# Mad2l1bp (MAD2L1-binding protein) in Mus musculus

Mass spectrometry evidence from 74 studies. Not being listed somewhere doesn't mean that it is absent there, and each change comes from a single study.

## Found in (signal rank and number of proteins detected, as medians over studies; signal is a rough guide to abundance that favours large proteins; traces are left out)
- preCFU-E bone marrow progenitors [rank 1800 of 4400 (1 study)]
- preMegE bone marrow progenitors [rank 1800 of 4200 (1 study)]
- NIH-3T3 cells [rank 3000 of 6800 (1 study)]
- gastrocnemius muscle [rank 2500 of 4700 (2 studies, 2500 to 2600)]
- late 2-cell embryo [rank 2800 of 5200 (2 studies, 2800 to 2900)]
- MIN6 cells [rank 3600 of 8300 (1 study)]
- primary neurons [rank 3900 of 9200 (1 study)]
- C2C12 cells [rank 3500 of 7200 (1 study)]
- MII oocytes [rank 3000 of 5200 (2 studies, 2500 to 3500)]
- naive CD4+ T cells [rank 2800 of 4500 (1 study)]
- Neuro-2a cells [rank 3700 of 7200 (2 studies, 2900 to 4500)]
- late 1-cell embryo [rank 3200 of 5200 (2 studies, 2800 to 3500)]
- CD8+ T cells [rank 3700 of 7100 (7 studies, 3000 to 4500)]
- bone marrow inflammatory monocytes [rank 3600 of 6700 (1 study)]
- Th17 cells [rank 3600 of 6000 (1 study)]
- thymus [rank 4100 of 8000 (1 study)]
- CD4+ T cells [rank 3700 of 6600 (4 studies, 3000 to 4100)]
- colon epithelium (Mus musculus with Citrobacter rodentium) [rank 3700 of 6300 (1 study)]
- astrocytes [rank 3900 of 6800 (2 studies, 3800 to 4000)]
- embryonic stem cells [rank 4100 of 7200 (4 studies, 3000 to 4900)]
- B16-F10 cells [rank 4200 of 7400 (1 study)]
- somites [rank 4300 of 7500 (1 study)]
- cytotoxic T cells [rank 4100 of 6800 (3 studies, 3900 to 4200)]
- spinal cord stem cell cultures [rank 4400 of 7700 (1 study)]
- embryonic fibroblasts [rank 4700 of 8200 (3 studies, 4600 to 4900)]
- T cells [rank 4300 of 6800 (2 studies, 4200 to 4400)]
- hepatoma cells [rank 4900 of 8600 (1 study)]
- peritoneal macrophages [rank 4400 of 6800 (1 study)]
- anterior presomitic mesoderm [rank 4600 of 7500 (1 study)]
- BV-2 cells [rank 4500 of 7100 (2 studies, 3600 to 5400)]
- cardiac outflow tract [rank 4300 of 6200 (1 study)]
- posterior presomitic mesoderm [rank 4600 of 7400 (1 study)]
- mast cells [rank 4400 of 6600 (1 study)]
- colon epithelial cells [rank 4500 of 6800 (1 study)]
- cortical neurons [rank 5100 of 8600 (1 study)]
- embryo head [rank 4800 of 7400 (1 study)]
- microglia [rank 4500 of 6600 (4 studies, 3400 to 5500)]
- bone marrow-derived macrophages [rank 5000 of 8000 (2 studies, 4500 to 5500)]
- Th2 cells [rank 4800 of 7200 (1 study)]
- cortex [rank 4600 of 6700 (1 study)]
- IMG microglial cells [rank 5100 of 8100 (1 study)]
- hippocampus [rank 4700 of 6800 (1 study)]
- B cells [rank 4900 of 7200 (2 studies, 4700 to 5200)]
- spleen [rank 5800 of 8700 (2 studies, 5700 to 5800)]
- brain [rank 6100 of 9700 (2 studies, 5400 to 6800)]
- glomeruli [rank 6500 of 9700 (1 study)]

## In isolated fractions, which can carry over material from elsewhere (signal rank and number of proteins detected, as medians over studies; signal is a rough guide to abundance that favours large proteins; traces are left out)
- C2C12 cells, nucleus [rank 850 of 5800 (1 study)]

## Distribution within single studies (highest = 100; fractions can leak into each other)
- 4-cell embryo 100, 8-cell embryo 94, morula 75, late 2-cell embryo 63, down to blastocyst 39
- fractions of neural stem cells: nucleus 100, whole 36, cytosol 33

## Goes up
- anti-CD40 + IL-4 (40 h) vs naive [B cells purified from lymph nodes of adult C57BL/6 mice]: 1.8× (n=3)
- anti-IgM + anti-CD40 (40 h) vs naive [B cells purified from lymph nodes of adult C57BL/6 mice]: 1.6× (n=3)
- anti-IgM + anti-CD40 + IL-4 (40 h) vs naive [B cells purified from lymph nodes of adult C57BL/6 mice]: 1.6× (n=3)
- Foxn1 overexpression vs GFP control, both in hypoxia [cultured mouse keratinocytes co-cultured with dermal fibroblasts]: 2.2×
- Psmb7 knockout vs ROSA control knockout, both stimulated with LPS [RAW264.7-Dox-Cas9 mouse macrophage cells with Cas9 induced by doxycycline]: 1.9× (n=3)

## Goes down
- activated vs naive [primary B cells from mouse lymph nodes]: 2.7× (n=3)
- IFN-γ and LPS (24 h) vs untreated [mouse RAW264.7 macrophage cell line]: 4.2× (n=3, technical repeats)
- zygotene vs leptotene spermatocytes [sorted male germ cells from mouse testis]: 6.3× (n=3)
- 4 weeks vs 1 week of age [spleen of C57BL/6J mice]: 1.6× (n=10)

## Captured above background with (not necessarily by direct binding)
- 10 µM sterculic acid vs vehicle, no LPS [streptavidin pull-downs of biotin-tetrazine clicked proteins from mouse DC2.4 dendritic cells]: 4.7× (n=3)
- 10 µM sterculic acid vs vehicle, both after 100 ng/mL LPS for 24 h [streptavidin pull-downs of biotin-tetrazine clicked proteins from mouse DC2.4 dendritic cells]: 4.5× (n=3)

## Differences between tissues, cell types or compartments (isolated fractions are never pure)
- pericentric heterochromatin vs whole nuclei, brain [Mus musculus brain]: quantified only in brain nuclei (n=3)
- pericentric heterochromatin vs whole nuclei, liver [Mus musculus liver]: quantified only in liver nuclei (n=3)
- nucleus vs whole cell input [mouse neural stem cells]: 2.5× higher (n=4)
- nucleus vs cytosol [mouse neural stem cells]: 2.8× higher (n=4)